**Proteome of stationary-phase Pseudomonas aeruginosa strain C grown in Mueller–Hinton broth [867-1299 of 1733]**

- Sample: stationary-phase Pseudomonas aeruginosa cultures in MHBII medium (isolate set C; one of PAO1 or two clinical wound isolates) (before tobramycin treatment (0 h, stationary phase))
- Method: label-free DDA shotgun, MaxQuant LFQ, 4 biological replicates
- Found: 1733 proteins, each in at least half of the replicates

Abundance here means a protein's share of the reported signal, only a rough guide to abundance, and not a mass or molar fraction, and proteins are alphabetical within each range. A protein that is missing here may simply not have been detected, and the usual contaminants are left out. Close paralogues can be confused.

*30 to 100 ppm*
- A0A0F7L1J3 – Putative DNA invertase
- aceK – Isocitrate dehydrogenase kinase/phosphatase
- algB – Alginate biosynthesis transcriptional regulatory protein AlgB
- algQ – Transcriptional regulatory protein AlgQ
- algU – RNA polymerase sigma-H factor
- alkT – Rubredoxin-NAD(+) reductase
- ambE – AMB antimetabolite synthetase AmbE
- amiB – ATP-dependent protease ATP-binding subunit-like protein AmiB
- aotP – Arginine/ornithine transport ATP-binding protein AotP
- aruG – Arginine N-succinyltransferase subunit beta
- aspP – Adenosine diphosphate sugar pyrophosphatase
- astA – Arginine N-succinyltransferase subunit alpha
- astD – N-succinylglutamate 5-semialdehyde dehydrogenase
- bauC – Malonate-semialdehyde dehydrogenase
- bifA – cyclic-guanylate-specific phosphodiesterase
- bioA – Adenosylmethionine-8-amino-7-oxononanoate aminotransferase
- bioF – 8-amino-7-oxononanoate synthase
- braG – High-affinity branched-chain amino acid transport ATP-binding protein BraG
- ccoN1 – Cytochrome c oxidase, cbb3-type, CcoN subunit
- cheY – Chemotaxis protein CheY
- chpC – Probable chemotaxis protein
- clpV1 – AAA+ ATPase ClpV1
- cobO – Corrinoid adenosyltransferase
- codA – Cytosine deaminase
- csrA – Translational regulator CsrA
- cycH – Cytochrome c-type biogenesis protein CycH
- darP – Dual-action ribosomal maturation protein DarP
- dauR – Transcriptional regulator DauR
- dcd – dCTP deaminase
- dctD – C4-dicarboxylate transport transcriptional regulatory protein DctD
- ddlB – D-alanine--D-alanine ligase B
- def – Peptide deformylase
- dgt – Probable deoxyguanosinetriphosphate triphosphohydrolase
- dgt2 – Deoxyguanosinetriphosphate triphosphohydrolase-like protein
- dnaB – Replicative DNA helicase
- dnaE – DNA polymerase III subunit alpha
- dnaX – DNA polymerase III subunit gamma/tau
- dut – Deoxyuridine 5'-triphosphate nucleotidohydrolase
- edd – Phosphogluconate dehydratase
- era – GTPase Era
- estA – Esterase EstA
- fabD – Malonyl CoA-acyl carrier protein transacylase
- fabI – Enoyl-[acyl-carrier-protein] reductase [NADH] FabI
- fimW – Cyclic-di-GMP receptor FimW
- fliA – RNA polymerase sigma factor FliA
- fliN – Flagellar motor switch protein FliN
- fruR – Fructose transport system repressor FruR
- ftsK – DNA translocase FtsK
- ftsX – Cell division protein FtsX
- gacA – Response regulator GacA
- gdhA – Glutamate dehydrogenase
- gltB – Glutamate synthase large chain
- gmd – GDP-mannose 4,6-dehydratase
- gpsA – Glycerol-3-phosphate dehydrogenase [NAD(P)+]
- hemH – Ferrochelatase
- hflD – High frequency lysogenization protein HflD homolog
- hprA – Glycerate dehydrogenase
- hscA – Chaperone protein HscA homolog
- hslO – 33 kDa chaperonin
- htpX – Protease HtpX
- hutF – Formimidoylglutamate deiminase
- hutH – Histidine ammonia-lyase
- hutI – Imidazolonepropionase
- kynA – Tryptophan 2,3-dioxygenase
- ldh – Leucine dehydrogenase
- lepB – Signal peptidase I
- lldD – L-lactate dehydrogenase
- lnt – Apolipoprotein N-acyltransferase
- lptC – Lipopolysaccharide export system protein LptC
- lpxA – Acyl-[acyl-carrier-protein]--UDP-N-acetylglucosamine O-acyltransferase
- lpxD – UDP-3-O-acylglucosamine N-acyltransferase
- lpxO2 – Lipopolysaccharide biosynthetic protein LpxO2
- lrp – Leucine-responsive regulatory protein
- metXS – Homoserine O-succinyltransferase
- mgtE – Magnesium transporter MgtE
- mltF – Membrane-bound lytic murein transglycosylase F
- motA – Chemotaxis protein MotA
- motB – Chemotaxis protein MotB
- mqo1 – Probable malate:quinone oxidoreductase 1
- mraZ – Transcriptional regulator MraZ
- mrcA – Penicillin-binding protein 1A
- msbA – ATP-dependent lipid A-core flippase
- mtnA – Methylthioribose-1-phosphate isomerase
- mtnD – Acireductone dioxygenase
- murD – UDP-N-acetylmuramoylalanine--D-glutamate ligase
- murE – UDP-N-acetylmuramoyl-L-alanyl-D-glutamate--2,6-diaminopimelate ligase
- mutL – DNA mismatch repair protein MutL
- mutS – DNA mismatch repair protein MutS
- nadK – NAD kinase
- nagZ – Beta-hexosaminidase
- nirS – Nitrite reductase
- nmoA – Nitronate monooxygenase
- nnrD – Multifunctional fusion protein
- nqrF – Na(+)-translocating NADH-quinone reductase subunit F
- ntrC – DNA-binding transcriptional regulator NtrC
- nuh – Nonspecific ribonucleoside hydrolase
- nuoE – NADH-quinone oxidoreductase subunit E
- nusB – Transcription antitermination protein NusB
- opdO – Pyroglutatmate porin OpdO
- opgH – Glucans biosynthesis glucosyltransferase H
- osmC – Osmotically inducible protein OsmC
- PA0011 – Probable 2-OH-lauroyltransferase
- PA0045 – Curli production assembly/transport component CsgG
- PA0102 – Carbonic anhydrase
- PA0258 – Transposase
- PA0277 – Peptidase M48 domain-containing protein
- PA0318 – Fumarylacetoacetase-like C-terminal domain-containing protein
- PA0335 – Histidinol-phosphatase
- PA0345 – DUF2868 domain-containing protein
- PA0359 – Multidrug transporter
- PA0371 – Insulinase family protein
- PA0387 – dITP/XTP pyrophosphatase
- PA0461 – Phospholipid/glycerol acyltransferase domain-containing protein
- PA0484 – Glycine cleavage system transcriptional repressor
- PA0487 – Probable molybdenum transport regulator
- PA0508 – Probable acyl-CoA dehydrogenase
- PA0558 – Methyltransferase type 11 domain-containing protein
- PA0563 – DUF805 domain-containing protein
- PA0660 – Uncharacterized protein
- PA0704 – Probable amidase
- PA0741 – NAD(P)-binding domain-containing protein
- PA0759 – Folate-binding protein
- PA0793 – 2-methylaconitate cis-trans isomerase PrpF
- PA0856 – DUF2059 domain-containing protein
- PA0891 – Succinylglutamate desuccinylase/Aspartoacylase catalytic domain-containing protein
- PA1027 – Probable aldehyde dehydrogenase
- PA1033 – Probable glutathione S-transferase
- PA1035 – Water stress and hypersensitive response domain-containing protein
- PA1301 – Probable transmembrane sensor
- PA1327 – Serine protease
- PA1340 – Amino acid ABC transporter membrane protein
- PA1341 – Amino acid ABC transporter membrane protein
- PA1365 – Probable siderophore receptor
- PA1440 – YecA family protein
- PA1521 – Guanine deaminase
- PA1526 – Probable transcriptional regulator
- PA1533 – Nucleoid-associated protein PA1533
- PA1576 – Probable 3-hydroxyisobutyrate dehydrogenase
- PA1618 – Putative esterase PA1618
- PA1733 – Peptidase
- PA1737 – Probable 3-hydroxyacyl-CoA dehydrogenase
- PA1745 – Lipoprotein
- PA1748 – Probable enoyl-CoA hydratase/isomerase
- PA1750 – Phospho-2-dehydro-3-deoxyheptonate aldolase
- PA1752 – 2-dehydropantoate 2-reductase
- PA1753 – UspA domain-containing protein
- PA1760 – Probable transcriptional regulator
- PA1766 – ATP-grasp domain-containing protein
- PA1825 – Transmembrane protein
- PA1837 – DUF934 domain-containing protein
- PA1860 – Class I SAM-dependent methyltransferase
- PA1941 – Cytochrome c domain-containing protein
- PA1944 – ATP-grasp domain-containing protein
- PA1969 – Peptidase inhibitor I78 family protein
- PA2010 – Probable transcriptional regulator
- PA2040 – Probable glutamine synthetase
- PA2072 – Bifunctional diguanylate cyclase/phosphodiesterase
- PA2085 – Probable ring-hydroxylating dioxygenase small subunit
- PA2090 – Luciferase-like domain-containing protein
- PA2199 – Probable dehydrogenase
- PA2329 – Probable ATP-binding component of ABC transporter
- PA2453 – Lipoprotein YgdI/YgdR-like SH3-like domain-containing protein
- PA2491 – Probable oxidoreductase
- PA2529 – TldD/PmbA family protein
- PA2530 – Metalloprotease TldD/E C-terminal domain-containing protein
- PA2537 – Probable acyltransferase
- PA2540 – Bifunctional alpha/beta hydrolase/class I SAM-dependent methyltransferase
- PA2582 – RNA chaperone ProQ
- PA2613 – Replication-associated recombination protein A
- PA2630 – JmjC domain-containing protein
- PA2754 – DUF883 domain-containing protein
- PA2797 – STAS domain-containing protein
- PA2798 – Probable two-component response regulator
- PA2812 – Probable ATP-binding component of ABC transporter
- PA2828 – Probable aminotransferase
- PA2857 – Probable ATP-binding component of ABC transporter
- PA2864 – DoxX family protein
- PA2927 – Alpha/beta hydrolase
- PA2988 – Lipoprotein-releasing ABC transporter permease subunit
- PA3019 – Probable ATP-binding component of ABC transporter
- PA3020 – Probable soluble lytic transglycosylase
- PA3023 – Probable lipid kinase YegS-like
- PA3046 – DUF469 domain-containing protein
- PA3047 – Probable D-alanyl-D-alanine carboxypeptidase
- PA3070 – MoxR family ATPase
- PA3110 – SPOR domain-containing protein
- PA3128 – Probable short-chain dehydrogenase
- PA3228 – Probable ATP-binding/permease fusion ABC transporter
- PA3270 – N-acetyltransferase domain-containing protein
- PA3271 – Probable two-component sensor
- PA3327 – Probable non-ribosomal peptide synthetase
- PA3347 – STAS domain-containing protein
- PA3435 – Uncharacterized protein PA3435
- PA3453 – UPF0502 protein PA3453
- PA3458 – Probable transcriptional regulator
- PA3461 – Osmoprotectant NAGGN system M42 family peptidase
- PA3465 – Major facilitator superfamily (MFS) profile domain-containing protein
- PA3466 – Probable ATP-dependent RNA helicase
- PA3539 – UPF0246 protein PA3539
- PA3567 – Zinc-type alcohol dehydrogenase-like protein
- PA3641 – Probable amino acid permease
- PA3664 – ArsC family reductase
- PA3697 – Flavohemoglobin expression-modulating QEGLA motif protein
- PA3699 – Probable transcriptional regulator
- PA3716 – WG repeat-containing protein
- PA3728 – AAA family ATPase
- PA3730 – DUF1449 family protein
- PA3795 – Probable oxidoreductase
- PA3798 – Probable aminotransferase
- PA3819 – Glycine zipper 2TM domain-containing protein
- PA3827 – LPS export ABC transporter permease LptG
- PA3828 – Lipopolysaccharide export system permease protein LptF
- PA3838 – Probable ATP-binding component of ABC transporter
- PA3852 – GST N-terminal domain-containing protein
- PA3859 – Carboxylesterase
- PA3895 – Probable transcriptional regulator
- PA3922 – Uncharacterized protein PA3922
- PA3925 – Probable acyl-CoA thiolase
- PA3998 – UPF0250 protein PA3998
- PA4015 – MaoC-like domain-containing protein
- PA4017 – Oxidoreductase
- PA4079 – Probable dehydrogenase
- PA4135 – Probable transcriptional regulator
- PA4162 – Probable short-chain dehydrogenase
- PA4163 – Amidase domain-containing protein
- PA4219 – Uncharacterized protein PA4219
- PA4317 – Transmembrane protein
- PA4360 – Chromosome segregation ATPase
- PA4361 – Probable oxidoreductase
- PA4369 – LemA family protein
- PA4381 – Probable two-component response regulator
- PA4394 – Small-conductance mechanosensitive channel
- PA4400 – Probable pyrophosphohydrolase
- PA4434 – Probable oxidoreductase
- PA4456 – Probable ATP-binding component of ABC transporter
- PA4611 – DUF465 domain-containing protein
- PA4631 – NAD-dependent epimerase/dehydratase domain-containing protein
- PA4656 – TIGR01777 family protein
- PA4686 – Chromosome partitioning protein ParA
- PA4738 – UPF0337 protein PA4738
- PA4753 – Probable RNA-binding protein PA4753
- PA4874 – Phosphate starvation-inducible protein
- PA4961 – Histidine kinase
- PA4963 – ABC-type transport auxiliary lipoprotein component domain-containing protein
- PA5108 – Outer membrane protein assembly factor BamE domain-containing protein
- PA5148 – Probable Fe(2+)-trafficking protein
- PA5150 – Probable short-chain dehydrogenase
- PA5209 – CYTH domain-containing protein
- PA5210 – Probable secretion pathway ATPase
- PA5220 – Uncharacterized protein
- PA5234 – Probable oxidoreductase
- PA5285 – Transcriptional regulator SutA RNAP-binding domain-containing protein
- PA5340 – Lipoprotein
- PA5364 – Probable two-component response regulator
- PA5371 – HotDog ACOT-type domain-containing protein
- PA5428 – Probable transcriptional regulator
- PA5494 – DUF2782 domain-containing protein
- PA5523 – Probable aminotransferase
- panC – Pantothenate synthetase
- pcm – Protein-L-isoaspartate O-methyltransferase
- pdxH – Pyridoxine/pyridoxamine 5'-phosphate oxidase
- phaC1 – Poly(3-hydroxyalkanoic acid) synthase 1
- pilC – Type IV pilus assembly protein PilC
- pilE – Type IV pilus non-core minor pilin PilE
- pilG – Protein PilG
- pilR – Response regulator protein PilR
- pmpR – Transcriptional regulatory protein PmpR
- pncB1 – Nicotinate phosphoribosyltransferase 1
- pntAA – Putative NAD(P) transhydrogenase, subunit alpha part 1
- ppnP – Pyrimidine/purine nucleoside phosphorylase
- prc – Periplasmic tail-specific protease
- prfC – Peptide chain release factor 3
- prmB – Ribosomal protein uL3 glutamine methyltransferase
- proC – Pyrroline-5-carboxylate reductase
- pslA – PslA
- pssA – Phosphatidylserine synthase
- ptsN – Nitrogen regulatory protein
- ptxS – HTH-type transcriptional regulator PtxS
- pyrE – Orotate phosphoribosyltransferase
- quiP – Acyl-homoserine lactone acylase QuiP
- radA – DNA repair protein RadA
- rhdA – Thiosulfate sulfurtransferase
- rhlR – HTH-type quorum-sensing regulator RhlR
- ribD – Riboflavin biosynthesis protein RibD
- rimK – Probable alpha-L-glutamate ligase
- rlmB – 23S rRNA (guanosine-2'-O-)-methyltransferase RlmB
- rlmJ – Ribosomal RNA large subunit methyltransferase J
- rlmL – Ribosomal RNA large subunit methyltransferase K/L
- rluE – Ribosomal large subunit pseudouridine synthase E
- rmf – Ribosome modulation factor
- rmlC – dTDP-4-dehydrorhamnose 3,5-epimerase
- rnk – Nucleoside diphosphate kinase regulator
- rnt – Ribonuclease T
- rocA1 – Two-component response regulator RocA1
- rph – Ribonuclease PH
- rpiA – Ribose-5-phosphate isomerase A
- rpmE – Large ribosomal subunit protein bL31
- rsfS – Ribosomal silencing factor RsfS
- rsmI – Ribosomal RNA small subunit methyltransferase I
- soj – Chromosome partitioning protein Soj
- speE1 – Polyamine aminopropyltransferase 1
- ssuB1 – Aliphatic sulfonates import ATP-binding protein SsuB 1
- thiC – Phosphomethylpyrimidine synthase
- thiD – Phosphomethylpyrimidine kinase
- thiO – Glycine oxidase
- tonB – Protein TonB
- tpiA – Triosephosphate isomerase
- trpA – Tryptophan synthase alpha chain
- trpC – Indole-3-glycerol phosphate synthase
- trpD – Anthranilate phosphoribosyltransferase
- tssB1 – Type VI secretion system sheath protein TssB1
- ubiH – UbiH protein
- ureA – Urease subunit gamma
- ureC – Urease subunit alpha
- vagC – VagC
- wbpM – Nucleotide sugar epimerase/dehydratase WbpM
- wspR – Probable two-component response regulator
- xcpS – Type II secretion system protein F
- xpt – Xanthine phosphoribosyltransferase
- ychF – Ribosome-binding ATPase YchF
- zapA – Cell division protein ZapA
- zapE – Cell division protein ZapE

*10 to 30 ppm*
- amiC – Aliphatic amidase expression-regulating protein
- aprD – Alkaline protease secretion ATP-binding protein AprD
- apt – Adenine phosphoribosyltransferase
- astE – Succinylglutamate desuccinylase
- azu – Azurin
- braC – Leucine-, isoleucine-, valine-, threonine-, and alanine-binding protein
- cbpD – Chitin-binding protein CbpD
- ccmE – Cytochrome c-type biogenesis protein CcmE
- cioA – Cyanide insensitive terminal oxidase
- corA – Magnesium/cobalt transport protein
- cysG – Siroheme synthase
- cysP – Thiosulfate-binding protein
- dadX – Alanine racemase, catabolic
- fadD2 – Long-chain-fatty-acid--CoA ligase
- fdhA – Glutathione-independent formaldehyde dehydrogenase
- fklB – Peptidyl-prolyl cis-trans isomerase
- fmt – Methionyl-tRNA formyltransferase
- folD – Bifunctional protein FolD
- foxA – Ferrioxamine receptor FoxA
- gltD – Glutamate synthase small chain
- hemA – Glutamyl-tRNA reductase
- hisA – 1-(5-phosphoribosyl)-5-[(5-phosphoribosylamino)methylideneamino] imidazole-4-carboxamide isomerase
- hmuV – Hemin import ATP-binding protein HmuV
- hutG – N-formylglutamate deformylase
- iscU – Iron-sulfur cluster assembly scaffold protein IscU
- ligA – DNA ligase
- lolB – Outer-membrane lipoprotein LolB
- mnmA – tRNA-specific 2-thiouridylase MnmA
- mnmC – tRNA 5-methylaminomethyl-2-thiouridine biosynthesis bifunctional protein MnmC
- narX – Sensor protein
- nuoA2 – NADH-quinone oxidoreductase subunit A 2
- nuoL – NADH-quinone oxidoreductase subunit L
- opdC – Histidine porin OpdC
- PA0020 – LysM domain-containing protein
- PA0156 – Probable Resistance-Nodulation-Cell Division (RND) efflux membrane fusion protein
- PA0165 – Nucleoside-binding outer membrane protein
- PA0249 – Probable acetyltransferase
- PA0743 – NAD-dependent L-serine dehydrogenase
- PA0756 – Probable two-component response regulator
- PA0853 – Probable oxidoreductase
- PA0876 – Probable transcriptional regulator
- PA0902 – Low specificity L-threonine aldolase
- PA0947 – Uncharacterized protein
- PA1069 – Tetratricopeptide repeat protein
- PA1140 – Cupin type-2 domain-containing protein
- PA1223 – Probable transcriptional regulator
- PA1307 – Glutamine amidotransferase type-2 domain-containing protein
- PA1342 – L-glutamate/L-aspartate-binding protein
- PA1551 – Probable ferredoxin
- PA1597 – Dienelactone hydrolase domain-containing protein
- PA1615 – Probable lipase
- PA1689 – Sulfatase N-terminal domain-containing protein
- PA1736 – Probable acyl-CoA thiolase
- PA1997 – Probable AMP-binding enzyme
- PA2110 – Carboxyltransferase domain-containing protein
- PA2345 – FAD/NAD(P)-binding domain-containing protein
- PA2355 – Probable FMNH2-dependent monooxygenase
- PA2417 – Probable transcriptional regulator
- PA2462 – Filamentous haemagglutinin FhaB/tRNA nuclease CdiA-like TPS domain-containing protein
- PA2559 – DUF4946 domain-containing protein
- PA2567 – Cyclic di-GMP phosphodiesterase PA2567
- PA2679 – Methyltransferase type 11 domain-containing protein
- PA2681 – Probable transcriptional regulator
- PA2699 – Amidohydrolase 3 domain-containing protein
- PA2725 – Probable chaperone
- PA2817 – Dehydrogenase
- PA2820 – Uncharacterized protein
- PA2871 – Acyl-CoA thioesterase II
- PA2877 – Probable transcriptional regulator
- PA2949 – Probable lipase
- PA2957 – Probable transcriptional regulator
- PA3022 – MOSC domain-containing protein
- PA3026 – FAD-binding PCMH-type domain-containing protein
- PA3170 – Amidohydrolase-related domain-containing protein
- PA3187 – Probable ATP-binding component of ABC transporter
- PA3341 – Probable transcriptional regulator
- PA3426 – Probable enoyl CoA-hydratase/isomerase
- PA3483 – DUF4349 domain-containing protein
- PA3538 – Probable ATP-binding component of ABC transporter
- PA3611 – Secreted protein
- PA3865 – Probable amino acid binding protein
- PA3896 – Probable 2-hydroxyacid dehydrogenase
- PA3958 – Endonuclease/exonuclease/phosphatase domain-containing protein
- PA3978 – Sel1 repeat family protein
- PA3983 – Magnesium and cobalt efflux protein CorC
- PA4388 – Uncharacterized protein
- PA4399 – Corrinoid adenosyltransferase
- PA4476 – YhdP central domain-containing protein
- PA4487 – DUF2135 domain-containing protein
- PA4558 – Peptidyl-prolyl cis-trans isomerase
- PA4972 – DUF3298 domain-containing protein
- PA4998 – Toluene tolerance protein
- PA5001 – Spore protein YkvP/CgeB glycosyl transferase-like domain-containing protein
- PA5176 – Nudix hydrolase domain-containing protein
- PA5201 – S1 motif domain-containing protein
- PA5225 – UPF0149 protein PA5225
- PA5291 – Probable choline transporter
- pcaR – Transcriptional regulator PcaR
- phoU – Phosphate-specific transport system accessory protein PhoU homolog
- phzB2 – Phenazine biosynthesis protein PhzB2
- pilY1 – Type IV pilus biogenesis factor PilY1
- plsB – Glycerol-3-phosphate acyltransferase
- potA – Spermidine/putrescine import ATP-binding protein PotA
- pslC – dTDP-Rha:alpha-D-Gal-diphosphoundecaprenol alpha-1,3-rhamnosyltransferase
- purK – N5-carboxyaminoimidazole ribonucleotide synthase
- rppH – RNA pyrophosphohydrolase
- selB – Selenocysteine-specific elongation factor
- srkA – Stress response kinase A
- tauD – Taurine dioxygenase
- tolA – Tol-Pal system protein TolA
- trmJ – tRNA (cytidine/uridine-2-O-)-methyltransferase TrmJ